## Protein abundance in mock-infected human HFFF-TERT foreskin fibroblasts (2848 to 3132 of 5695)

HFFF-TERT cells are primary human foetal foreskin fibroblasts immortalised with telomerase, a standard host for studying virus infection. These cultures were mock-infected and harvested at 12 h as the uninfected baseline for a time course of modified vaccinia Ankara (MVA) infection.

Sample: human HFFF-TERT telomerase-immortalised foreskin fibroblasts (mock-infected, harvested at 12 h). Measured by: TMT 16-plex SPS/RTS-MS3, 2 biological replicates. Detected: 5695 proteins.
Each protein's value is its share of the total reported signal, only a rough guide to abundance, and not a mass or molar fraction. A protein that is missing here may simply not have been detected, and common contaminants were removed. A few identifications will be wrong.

| symbol | accession | description | share (ppm) |
| --- | --- | --- | --- |
| RPL37 | P61927 | Large ribosomal subunit protein eL37 | 66 |
| MRPL37 | Q9BZE1 | Large ribosomal subunit protein mL37 | 66 |
| PAK1IP1 | Q9NWT1 | p21-activated protein kinase-interacting protein 1 | 66 |
| CXorf38 | Q8TB03 | Uncharacterized protein CXorf38 | 66 |
| RBBP6 | Q7Z6E9 | E3 ubiquitin-protein ligase RBBP6 | 66 |
| AAMP | Q13685 | Angio-associated migratory cell protein | 66 |
| NUP188 | Q5SRE5 | Nucleoporin NUP188 | 66 |
| EHBP1L1 | Q8N3D4 | EH domain-binding protein 1-like protein 1 | 66 |
| PYM1 | Q9BRP8 | Partner of Y14 and mago | 66 |
| MRPL3 | P09001 | Large ribosomal subunit protein uL3m | 66 |
| ISOC1 | Q96CN7 | Isochorismatase domain-containing protein 1 | 66 |
| URI1 | O94763 | Unconventional prefoldin RPB5 interactor 1 | 66 |
| WDR46 | O15213 | WD repeat-containing protein 46 | 66 |
| MIOS | Q9NXC5 | GATOR2 complex protein MIOS | 66 |
| ZNRD2 | O60232 | Protein ZNRD2 | 66 |
| SELENBP1 | Q13228 | Methanethiol oxidase | 66 |
| MICALL1 | Q8N3F8 | MICAL-like protein 1 | 66 |
| ARHGAP5 | Q13017 | Rho GTPase-activating protein 5 | 66 |
| CELF1 | Q92879 | CUGBP Elav-like family member 1 | 65 |
| SSH1 | Q8WYL5 | Protein phosphatase Slingshot homolog 1 | 65 |
| RAB35 | Q15286 | Ras-related protein Rab-35 | 65 |
| DAGLB | Q8NCG7 | Diacylglycerol lipase-beta | 65 |
| COX7A2 | P14406 | Cytochrome c oxidase subunit 7A2, mitochondrial | 65 |
| PTTG1IP | P53801 | Pituitary tumor-transforming gene 1 protein-interacting protein | 65 |
| XAB2 | Q9HCS7 | Pre-mRNA-splicing factor SYF1 | 65 |
| COMMD7 | Q86VX2 | COMM domain-containing protein 7 | 65 |
| MYL9 | P24844 | Myosin regulatory light polypeptide 9 | 65 |
| CHMP4A | Q9BY43 | Charged multivesicular body protein 4a | 65 |
| TRAPPC8 | Q9Y2L5 | Trafficking protein particle complex subunit 8 | 65 |
| HEATR3 | Q7Z4Q2 | HEAT repeat-containing protein 3 | 65 |
| SNX4 | O95219 | Sorting nexin-4 | 65 |
| GSTT2 | P0CG29 | Glutathione S-transferase theta-2 | 65 |
| H2AC11 | P0C0S8 | Histone H2A type 1 | 65 |
| CLASP2 | O75122 | CLIP-associating protein 2 | 65 |
| FAF2 | Q96CS3 | FAS-associated factor 2 | 65 |
| GPX4 | P36969 | Phospholipid hydroperoxide glutathione peroxidase GPX4 | 65 |
| BCR | P11274 | Breakpoint cluster region protein | 65 |
| RAD23A | P54725 | UV excision repair protein RAD23 homolog A | 65 |
| PTRHD1 | Q6GMV3 | Putative peptidyl-tRNA hydrolase PTRHD1 | 65 |
| H6PD | O95479 | GDH/6PGL endoplasmic bifunctional protein | 65 |
| COX7A2L | O14548 | Cytochrome c oxidase subunit 7A2-like, mitochondrial | 65 |
| POGZ | Q7Z3K3 | Pogo transposable element with ZNF domain | 65 |
| TOM1 | O60784 | Target of Myb1 membrane trafficking protein | 65 |
| CEP55 | Q53EZ4 | Centrosomal protein of 55 kDa | 65 |
| PSMB8 | P28062 | Proteasome subunit beta type-8 | 65 |
| ARHGEF6 | Q15052 | Rho guanine nucleotide exchange factor 6 | 65 |
| RNPS1 | Q15287 | RNA-binding protein with serine-rich domain 1 | 65 |
| CLUH | O75153 | Clustered mitochondria protein homolog | 64 |
| COMMD8 | Q9NX08 | COMM domain-containing protein 8 | 64 |
| TMED5 | Q9Y3A6 | Transmembrane emp24 domain-containing protein 5 | 64 |
| TBC1D23 | Q9NUY8 | TBC1 domain family member 23 | 64 |
| ARID1B | Q8NFD5 | AT-rich interactive domain-containing protein 1B | 64 |
| EXOC8 | Q8IYI6 | Exocyst complex component 8 | 64 |
| DIDO1 | Q9BTC0 | Death-inducer obliterator 1 | 64 |
| CDC42EP3 | Q9UKI2 | Cdc42 effector protein 3 | 64 |
| TBL1XR1 | Q9BZK7 | F-box-like/WD repeat-containing protein TBL1XR1 | 64 |
| NT5C2 | P49902 | Cytosolic purine 5'-nucleotidase | 64 |
| COG5 | Q9UP83 | Conserved oligomeric Golgi complex subunit 5 | 64 |
| TPP1 | O14773 | Tripeptidyl-peptidase 1 | 64 |
| EDEM3 | Q9BZQ6 | ER degradation-enhancing alpha-mannosidase-like protein 3 | 64 |
| RER1 | O15258 | Protein RER1 | 64 |
| RHOJ | Q9H4E5 | Rho-related GTP-binding protein RhoJ | 64 |
| METTL3 | Q86U44 | N(6)-adenosine-methyltransferase catalytic subunit METTL3 | 64 |
| PRMT3 | O60678 | Protein arginine N-methyltransferase 3 | 64 |
| OXR1 | Q8N573 | Oxidation resistance protein 1 | 64 |
| DCAF8 | Q5TAQ9 | DDB1- and CUL4-associated factor 8 | 64 |
| POFUT2 | Q9Y2G5 | GDP-fucose protein O-fucosyltransferase 2 | 64 |
| ABCC1 | P33527 | Multidrug resistance-associated protein 1 | 64 |
| TRIP4 | Q15650 | Activating signal cointegrator 1 | 63 |
| CRNKL1 | Q9BZJ0 | Crooked neck-like protein 1 | 63 |
| SETD7 | Q8WTS6 | Histone-lysine N-methyltransferase SETD7 | 63 |
| SSR4 | P51571 | Translocon-associated protein subunit delta | 63 |
| PAF1 | Q8N7H5 | RNA polymerase II-associated factor 1 homolog | 63 |
| BCAP29 | Q9UHQ4 | B-cell receptor-associated protein 29 | 63 |
| ENSA | O43768 | Alpha-endosulfine | 63 |
| VWA8 | A3KMH1 | von Willebrand factor A domain-containing protein 8 | 63 |
| GK | P32189 | Glycerol kinase | 63 |
| PPIL1 | Q9Y3C6 | Peptidyl-prolyl cis-trans isomerase-like 1 | 63 |
| MRPS5 | P82675 | Small ribosomal subunit protein uS5m | 63 |
| WTAP | Q15007 | Pre-mRNA-splicing regulator WTAP | 63 |
| TRIM56 | Q9BRZ2 | E3 ubiquitin-protein ligase TRIM56 | 63 |
| NOP9 | Q86U38 | Nucleolar protein 9 | 63 |
| PTRH2 | Q9Y3E5 | Peptidyl-tRNA hydrolase 2, mitochondrial | 63 |
| GLT8D2 | Q9H1C3 | Glycosyltransferase 8 domain-containing protein 2 | 63 |
| CHMP1B | Q7LBR1 | Charged multivesicular body protein 1b | 63 |
| EEF2K | O00418 | Eukaryotic elongation factor 2 kinase | 63 |
| PPIL3 | Q9H2H8 | Peptidyl-prolyl cis-trans isomerase-like 3 | 63 |
| ABRAXAS2 | Q15018 | BRISC complex subunit Abraxas 2 | 63 |
| UEVLD | Q8IX04 | Ubiquitin-conjugating enzyme E2 variant 3 | 63 |
| NCOR2 | Q9Y618 | Nuclear receptor corepressor 2 | 63 |
| ZNF532 | Q9HCE3 | Zinc finger protein 532 | 63 |
| ARFRP1 | Q13795 | ADP-ribosylation factor-related protein 1 | 63 |
| GFM2 | Q969S9 | Ribosome-releasing factor 2, mitochondrial | 63 |
| DNAAF5 | Q86Y56 | Dynein axonemal assembly factor 5 | 63 |
| SCAF1 | Q9H7N4 | Splicing factor, arginine/serine-rich 19 | 63 |
| NTPCR | Q9BSD7 | Cancer-related nucleoside-triphosphatase | 63 |
| UBR7 | Q8N806 | Putative E3 ubiquitin-protein ligase UBR7 | 63 |
| NDUFV3 | P56181 | NADH dehydrogenase [ubiquinone] flavoprotein 3, mitochondrial | 63 |
| ADAM9 | Q13443 | Disintegrin and metalloproteinase domain-containing protein 9 | 63 |
| COASY | Q13057 | Bifunctional coenzyme A synthase | 63 |
| CIAPIN1 | Q6FI81 | Anamorsin | 63 |
| STRN4 | Q9NRL3 | Striatin-4 | 63 |
| TPRG1L | Q5T0D9 | Tumor protein p63-regulated gene 1-like protein | 62 |
| HLTF | Q14527 | Helicase-like transcription factor | 62 |
| PKN1 | Q16512 | Serine/threonine-protein kinase N1 | 62 |
| ATG2B | Q96BY7 | Autophagy-related protein 2 homolog B | 62 |
| COMMD3 | Q9UBI1 | COMM domain-containing protein 3 | 62 |
| RSBN1L | Q6PCB5 | Lysine-specific demethylase RSBN1L | 62 |
| FMNL3 | Q8IVF7 | Formin-like protein 3 | 62 |
| CDK5RAP2 | Q96SN8 | CDK5 regulatory subunit-associated protein 2 | 62 |
| ENPP2 | Q13822 | Autotaxin | 62 |
| ATP6V0A2 | Q9Y487 | V-type proton ATPase 116 kDa subunit a 2 | 62 |
| ANKHD1 | Q8IWZ3 | Ankyrin repeat and KH domain-containing protein 1 | 62 |
| GCDH | Q92947 | Glutaryl-CoA dehydrogenase, mitochondrial | 62 |
| HERC2 | O95714 | E3 ubiquitin-protein ligase HERC2 | 62 |
| MPST | P25325 | 3-mercaptopyruvate sulfurtransferase | 62 |
| HSPA4L | O95757 | Heat shock 70 kDa protein 4L | 62 |
| TMED4 | Q7Z7H5 | Transmembrane emp24 domain-containing protein 4 | 62 |
| EXOSC7 | Q15024 | Exosome complex component RRP42 | 62 |
| GRWD1 | Q9BQ67 | Glutamate-rich WD repeat-containing protein 1 | 62 |
| URGCP | Q8TCY9 | Up-regulator of cell proliferation | 62 |
| PIGK | Q92643 | GPI-anchor transamidase | 62 |
| GNL1 | P36915 | Guanine nucleotide-binding protein-like 1 | 62 |
| APP | P05067 | Amyloid-beta precursor protein | 62 |
| RFC1 | P35251 | Replication factor C subunit 1 | 62 |
| CALCOCO2 | Q13137 | Calcium-binding and coiled-coil domain-containing protein 2 | 61 |
| POLA2 | Q14181 | DNA polymerase alpha subunit B | 61 |
| LRBA | P50851 | Lipopolysaccharide-responsive and beige-like anchor protein | 61 |
| CBL | P22681 | E3 ubiquitin-protein ligase CBL | 61 |
| LSM14B | Q9BX40 | Protein LSM14 homolog B | 61 |
| GPATCH11 | Q8N954 | G patch domain-containing protein 11 | 61 |
| GOLGA1 | Q92805 | Golgin subfamily A member 1 | 61 |
| TRAPPC6B | Q86SZ2 | Trafficking protein particle complex subunit 6B | 61 |
| RND3 | P61587 | Rho-related GTP-binding protein RhoE | 61 |
| CHD1L | Q86WJ1 | Chromodomain-helicase-DNA-binding protein 1-like | 61 |
| POLR2C | P19387 | DNA-directed RNA polymerase II subunit RPB3 | 61 |
| CHUK | O15111 | Inhibitor of nuclear factor kappa-B kinase subunit alpha | 61 |
| MMS19 | Q96T76 | MMS19 nucleotide excision repair protein homolog | 61 |
| PSMG1 | O95456 | Proteasome assembly chaperone 1 | 61 |
| PDP1 | Q9P0J1 | [Pyruvate dehydrogenase [acetyl-transferring]]-phosphatase 1, mitochondrial | 61 |
| NSMCE3 | Q96MG7 | Non-structural maintenance of chromosomes element 3 homolog | 61 |
| PTDSS2 | Q9BVG9 | Phosphatidylserine synthase 2 | 61 |
| MEAK7 | Q6P9B6 | MTOR-associated protein MEAK7 | 61 |
| POLR2E | P19388 | DNA-directed RNA polymerases I, II, and III subunit RPABC1 | 61 |
| TRRAP | Q9Y4A5 | Transformation/transcription domain-associated protein | 61 |
| PDLIM2 | Q96JY6 | PDZ and LIM domain protein 2 | 61 |
| CC2D1B | Q5T0F9 | Coiled-coil and C2 domain-containing protein 1B | 61 |
| DLGAP4 | Q9Y2H0 | Disks large-associated protein 4 | 61 |
| CDKN2AIP | Q9NXV6 | CDKN2A-interacting protein | 61 |
| NTAN1 | Q96AB6 | Protein N-terminal asparagine amidohydrolase | 60 |
| OARD1 | Q9Y530 | ADP-ribose glycohydrolase OARD1 | 60 |
| MIX23 | Q4VC31 | Protein MIX23 | 60 |
| TM9SF4 | Q92544 | Transmembrane 9 superfamily member 4 | 60 |
| FLJ45252 | Q6ZSR9 | Uncharacterized protein FLJ45252 | 60 |
| GLRX5 | Q86SX6 | Glutaredoxin-related protein 5, mitochondrial | 60 |
| BORCS6 | Q96GS4 | BLOC-1-related complex subunit 6 | 60 |
| BCKDHB | P21953 | 2-oxoisovalerate dehydrogenase subunit beta, mitochondrial | 60 |
| OTUD7B | Q6GQQ9 | OTU domain-containing protein 7B | 60 |
| DPH6 | Q7L8W6 | Diphthine--ammonia ligase | 60 |
| FANCI | Q9NVI1 | Fanconi anemia group I protein | 60 |
| SERPINB9 | P50453 | Serpin B9 | 60 |
| ASAP3 | Q8TDY4 | Arf-GAP with SH3 domain, ANK repeat and PH domain-containing protein 3 | 60 |
| PIKFYVE | Q9Y2I7 | 1-phosphatidylinositol 3-phosphate 5-kinase | 60 |
| ACADS | P16219 | Short-chain specific acyl-CoA dehydrogenase, mitochondrial | 60 |
| GSK3A | P49840 | Glycogen synthase kinase-3 alpha | 60 |
| ABR | Q12979 | Active breakpoint cluster region-related protein | 60 |
| UTP18 | Q9Y5J1 | U3 small nucleolar RNA-associated protein 18 homolog | 60 |
| RAP2B | P61225 | Ras-related protein Rap-2b | 59 |
| MTMR2 | Q13614 | Phosphatidylinositol-3,5-bisphosphate 3-phosphatase MTMR2 | 59 |
| PCBP4 | P57723 | Poly(rC)-binding protein 4 | 59 |
| SGTB | Q96EQ0 | Small glutamine-rich tetratricopeptide repeat-containing protein beta | 59 |
| UBXN7 | O94888 | UBX domain-containing protein 7 | 59 |
| SCRIB | Q14160 | Protein scribble homolog | 59 |
| LAMTOR5 | O43504 | Ragulator complex protein LAMTOR5 | 59 |
| UTP4 | Q969X6 | U3 small nucleolar RNA-associated protein 4 homolog | 59 |
| OVCA2 | Q8WZ82 | Esterase OVCA2 | 59 |
| COMMD1 | Q8N668 | COMM domain-containing protein 1 | 59 |
| STMN4 | Q9H169 | Stathmin-4 | 59 |
| MTX2 | O75431 | Metaxin-2 | 59 |
| GTF2E1 | P29083 | General transcription factor IIE subunit 1 | 59 |
| NUB1 | Q9Y5A7 | NEDD8 ultimate buster 1 | 59 |
| KATNAL1 | Q9BW62 | Katanin p60 ATPase-containing subunit A-like 1 | 59 |
| COX6B1 | P14854 | Cytochrome c oxidase subunit 6B1 | 59 |
| LPCAT1 | Q8NF37 | Lysophosphatidylcholine acyltransferase 1 | 59 |
| LEMD3 | Q9Y2U8 | Inner nuclear membrane protein Man1 | 59 |
| MTCH2 | Q9Y6C9 | Mitochondrial carrier homolog 2 | 59 |
| MTCH1 | Q9NZJ7 | Mitochondrial carrier homolog 1 | 59 |
| PEAK1 | Q9H792 | Inactive tyrosine-protein kinase PEAK1 | 59 |
| USP16 | Q9Y5T5 | Ubiquitin carboxyl-terminal hydrolase 16 | 59 |
| GSTZ1 | O43708 | Maleylacetoacetate isomerase | 59 |
| PLCB1 | Q9NQ66 | 1-phosphatidylinositol 4,5-bisphosphate phosphodiesterase beta-1 | 59 |
| TWSG1 | Q9GZX9 | Twisted gastrulation protein homolog 1 | 58 |
| DECR2 | Q9NUI1 | Peroxisomal 2,4-dienoyl-CoA reductase [(3E)-enoyl-CoA-producing] | 58 |
| NDUFA13 | Q9P0J0 | NADH dehydrogenase [ubiquinone] 1 alpha subcomplex subunit 13 | 58 |
| VPS26C | O14972 | Vacuolar protein sorting-associated protein 26C | 58 |
| MRPS17 | Q9Y2R5 | Small ribosomal subunit protein uS17m | 58 |
| ARHGEF40 | Q8TER5 | Rho guanine nucleotide exchange factor 40 | 58 |
| GNPDA2 | Q8TDQ7 | Glucosamine-6-phosphate deaminase 2 | 58 |
| ZC3H18 | Q86VM9 | Zinc finger CCCH domain-containing protein 18 | 58 |
| NGLY1 | Q96IV0 | Peptide-N(4)-(N-acetyl-beta-glucosaminyl)asparagine amidase | 58 |
| MYEF2 | Q9P2K5 | Myelin expression factor 2 | 58 |
| CTPS2 | Q9NRF8 | CTP synthase 2 | 58 |
| IRGQ | Q8WZA9 | Immunity-related GTPase family Q protein | 58 |
| SHCBP1 | Q8NEM2 | SHC SH2 domain-binding protein 1 | 58 |
| OGFR | Q9NZT2 | Opioid growth factor receptor | 58 |
| ATG4B | Q9Y4P1 | Cysteine protease ATG4B | 58 |
| EIF2B5 | Q13144 | Translation initiation factor eIF2B subunit epsilon | 58 |
| MRPL4 | Q9BYD3 | Large ribosomal subunit protein uL4m | 58 |
| MOSPD2 | Q8NHP6 | Motile sperm domain-containing protein 2 | 58 |
| UBR2 | Q8IWV8 | E3 ubiquitin-protein ligase UBR2 | 58 |
| TUBG2 | Q9NRH3 | Tubulin gamma-2 chain | 58 |
| NUBP2 | Q9Y5Y2 | Cytosolic Fe-S cluster assembly factor NUBP2 | 58 |
| DDX52 | Q9Y2R4 | Probable ATP-dependent RNA helicase DDX52 | 58 |
| LAS1L | Q9Y4W2 | Ribosomal biogenesis protein LAS1L | 58 |
| HYPK | Q9NX55 | Huntingtin-interacting protein K | 58 |
| ITPRIP | Q8IWB1 | Inositol 1,4,5-trisphosphate receptor-interacting protein | 58 |
| MRPL51 | Q4U2R6 | Large ribosomal subunit protein mL51 | 57 |
| DLG5 | Q8TDM6 | Disks large homolog 5 | 57 |
| SAAL1 | Q96ER3 | Protein SAAL1 | 57 |
| NOL8 | Q76FK4 | Nucleolar protein 8 | 57 |
| PPCS | Q9HAB8 | Phosphopantothenate--cysteine ligase | 57 |
| CDK13 | Q14004 | Cyclin-dependent kinase 13 | 57 |
| SNRPF | P62306 | Small nuclear ribonucleoprotein F | 57 |
| PLEKHA2 | Q9HB19 | Pleckstrin homology domain-containing family A member 2 | 57 |
| P3H2 | Q8IVL5 | Prolyl 3-hydroxylase 2 | 57 |
| ENDOD1 | O94919 | Endonuclease domain-containing 1 protein | 57 |
| TAX1BP3 | O14907 | Tax1-binding protein 3 | 57 |
| LUC7L | Q9NQ29 | Putative RNA-binding protein Luc7-like 1 | 57 |
| MFN1 | Q8IWA4 | Mitofusin-1 | 57 |
| RBM19 | Q9Y4C8 | Probable RNA-binding protein 19 | 57 |
| IPO8 | O15397 | Importin-8 | 57 |
| OSBPL10 | Q9BXB5 | Oxysterol-binding protein-related protein 10 | 57 |
| RBBP9 | O75884 | Serine hydrolase RBBP9 | 57 |
| NDC1 | Q9BTX1 | Nucleoporin NDC1 | 57 |
| CPT1A | P50416 | Carnitine O-palmitoyltransferase 1, liver isoform | 57 |
| WLS | Q5T9L3 | Protein wntless homolog | 57 |
| ATP6V1D | Q9Y5K8 | V-type proton ATPase subunit D | 57 |
| KIF2C | Q99661 | Kinesin-like protein KIF2C | 57 |
| GRK2 | P25098 | Beta-adrenergic receptor kinase 1 | 57 |
| VPS41 | P49754 | Vacuolar protein sorting-associated protein 41 homolog | 57 |
| RINT1 | Q6NUQ1 | RAD50-interacting protein 1 | 57 |
| PNO1 | Q9NRX1 | RNA-binding protein PNO1 | 57 |
| TECR | Q9NZ01 | Very-long-chain enoyl-CoA reductase | 57 |
| LIN9 | Q5TKA1 | Protein lin-9 homolog | 57 |
| TTPAL | Q9BTX7 | Alpha-tocopherol transfer protein-like | 57 |
| GTF3C1 | Q12789 | General transcription factor 3C polypeptide 1 | 57 |
| UFSP2 | Q9NUQ7 | Ufm1-specific protease 2 | 57 |
| CAND2 | O75155 | Cullin-associated NEDD8-dissociated protein 2 | 57 |
| PI4K2A | Q9BTU6 | Phosphatidylinositol 4-kinase type 2-alpha | 57 |
| SRBD1 | Q8N5C6 | S1 RNA-binding domain-containing protein 1 | 57 |
| TMEM109 | Q9BVC6 | Voltage-gated monoatomic cation channel TMEM109 | 57 |
| NDUFA8 | P51970 | NADH dehydrogenase [ubiquinone] 1 alpha subcomplex subunit 8 | 56 |
| SH3D19 | Q5HYK7 | SH3 domain-containing protein 19 | 56 |
| VPS18 | Q9P253 | Vacuolar protein sorting-associated protein 18 homolog | 56 |
| TRAPPC5 | Q8IUR0 | Trafficking protein particle complex subunit 5 | 56 |
| MTMR14 | Q8NCE2 | Phosphatidylinositol-3,5-bisphosphate 3-phosphatase MTMR14 | 56 |
| RAB8A | P61006 | Ras-related protein Rab-8A | 56 |
| TRMT112 | Q9UI30 | Multifunctional methyltransferase subunit TRM112-like protein | 56 |
| SPRYD4 | Q8WW59 | SPRY domain-containing protein 4 | 56 |
| SNAP23 | O00161 | Synaptosomal-associated protein 23 | 56 |
| PPP4R2 | Q9NY27 | Serine/threonine-protein phosphatase 4 regulatory subunit 2 | 56 |
| CTBP1 | Q13363 | C-terminal-binding protein 1 | 56 |
| PEF1 | Q9UBV8 | Peflin | 56 |
| TRAPPC9 | Q96Q05 | Trafficking protein particle complex subunit 9 | 56 |
| DNTTIP2 | Q5QJE6 | Deoxynucleotidyltransferase terminal-interacting protein 2 | 56 |
| PRKAB2 | O43741 | 5'-AMP-activated protein kinase subunit beta-2 | 56 |
| ZNF330 | Q9Y3S2 | Zinc finger protein 330 | 56 |
| PRAF2 | O60831 | PRA1 family protein 2 | 56 |
| RAI1 | Q7Z5J4 | Retinoic acid-induced protein 1 | 56 |
| SARM1 | Q6SZW1 | NAD(+) hydrolase SARM1 | 56 |
| PRCC | Q92733 | Proline-rich protein PRCC | 56 |
| CLPTM1 | O96005 | Putative lipid scramblase CLPTM1 | 56 |
| C9orf78 | Q9NZ63 | Splicing factor C9orf78 | 56 |
| FBN1 | P35555 | Fibrillin-1 | 56 |
| ERI1 | Q8IV48 | 3'-5' exoribonuclease 1 | 56 |
| PHF6 | Q8IWS0 | PHD finger protein 6 | 56 |
| OGFOD1 | Q8N543 | Prolyl 3-hydroxylase OGFOD1 | 56 |
| NDUFA2 | O43678 | NADH dehydrogenase [ubiquinone] 1 alpha subcomplex subunit 2 | 56 |
| H1-1 | Q02539 | Histone H1.1 | 56 |
| PPM1B | O75688 | Protein phosphatase 1B | 56 |
| TNS2 | Q63HR2 | Tensin-2 | 56 |
| SP100 | P23497 | Nuclear autoantigen Sp-100 | 55 |
| SFN | P31947 | 14-3-3 protein sigma | 55 |
| ATL2 | Q8NHH9 | Atlastin-2 | 55 |
| MRPL19 | P49406 | Large ribosomal subunit protein bL19m | 55 |